Mtmr4, Phosphatidylinositol-3,5-bisphosphate 3-phosphatase MTMR4 in Mus musculus [Q91XS1]

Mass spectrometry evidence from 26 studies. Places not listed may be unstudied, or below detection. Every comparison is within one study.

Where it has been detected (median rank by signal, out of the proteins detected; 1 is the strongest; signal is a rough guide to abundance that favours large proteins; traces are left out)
naive CD4+ T cells; rank 1900 of 3800 (1 study)
full-grown oocytes; rank 2300 of 4200 (1 study)
mini-oocytes; rank 2900 of 6000 (1 study)
MutuDC cells; rank 3600 of 6400 (1 study)
activated B cells; rank 4000 of 7800 (2 studies, 3500 to 4400)
calvaria; rank 3100 of 4600 (1 study)
posterior presomitic mesoderm; rank 4000 of 7400 (1 study)
C2C12 cells; rank 4000 of 7200 (1 study)
somites; rank 4100 of 7500 (1 study)
spinal cord macrophages; rank 4400 of 8400 (1 study)
IMG microglial cells; rank 4400 of 8100 (1 study)
lung tumor; rank 3700 of 5500 (1 study)
embryo; rank 3800 of 5700 (1 study)
spermatocytes; rank 4200 of 7000 (1 study)
anterior presomitic mesoderm; rank 4400 of 7500 (1 study)
forearm bone; rank 4100 of 6400 (1 study)
brain endothelial cells; rank 4400 of 7200 (1 study)
femur; rank 4200 of 6200 (1 study)
embryonic fibroblasts; rank 4800 of 7700 (2 studies)
glomeruli; rank 5500 of 9700 (1 study)
brain; rank 5800 of 11000 (1 study)
T cells; rank 5100 of 7400 (1 study)
testis; rank 6300 of 9600 (2 studies, 5600 to 6900)
kidney; rank 7000 of 11000 (1 study)

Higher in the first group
LPS + IL-4 stimulation vs naive — primary B cells from mouse lymph nodes, activated in culture — quantified only in LPS + IL-4 (n=3)
activated vs naive — primary B cells from mouse lymph nodes — 5.5× (n=3)
LPS and IL-4 (24 h) vs naive — CD19+ B cells sorted from lymph nodes of adult C57BL/6 mice — 2.3× (n=3)
anti-CD40 + IL-4 (40 h) vs naive — B cells purified from lymph nodes of adult C57BL/6 mice — 1.8× (n=3)
anti-IgM (40 h) vs naive — B cells purified from lymph nodes of adult C57BL/6 mice — 2.9× (n=3)
anti-IgM + anti-CD40 (40 h) vs naive — B cells purified from lymph nodes of adult C57BL/6 mice — 2.7× (n=3)
anti-IgM + anti-CD40 + IL-4 (40 h) vs naive — B cells purified from lymph nodes of adult C57BL/6 mice — 2× (n=3)
anti-IgM + IL-4 (40 h) vs naive — B cells purified from lymph nodes of adult C57BL/6 mice — 2.4× (n=3)
postnatal day 5 vs day 2 — oocytes isolated from mouse ovaries — 8.3× (n=6)

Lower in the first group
Eif4a1 knockout vs wild type — splenic B cells from Cd23-cre mice activated for 24 h on CD40L-expressing feeder cells with IL-4 — 2.3× (n=3)
TLR9 ligand added vs none, in wild-type B cells stimulated with anti-IgM and anti-CD40 — splenic CD23+ B cells from mice, purified and stimulated in vitro — 1.3× (n=4)
TLR9 ligand added vs none, in Rock1 knockout B cells stimulated with anti-IgM and anti-CD40 — splenic CD23+ B cells from mice, purified and stimulated in vitro — 1.4× (n=4)
Compound 27 Elovl1 inhibitor (7 days) vs vehicle — membrane fraction of bone marrow cells from INR leukemic mice co-cultured with bone marrow endothelial cells — 1.5× (n=3)
200 nM halofuginone (5 h) vs untreated, in eIF2α S/S cells — mouse embryonic fibroblasts with wild-type eIF2α (S/S) — 1.5× (n=2)
CpG vs mock — MutuDC dendritic cell line from mouse — 2.4× (n=3)
postnatal day 15 vs day 10 — oocytes isolated from mouse ovaries — 2.2× (n=6)

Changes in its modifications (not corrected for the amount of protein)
S629 phosphorylation (Q91XS1): chronic insulin vs untreated, both insulin-stimulated — mouse 3T3-L1 adipocytes differentiated in culture — 1.7× lower (n=4)
S629 phosphorylation (Q91XS1): EPO vs untreated, wild-type JAK2 — mouse Ba/F3 pro-B cells expressing JAK2 — quantified only in WT untreated (n=4)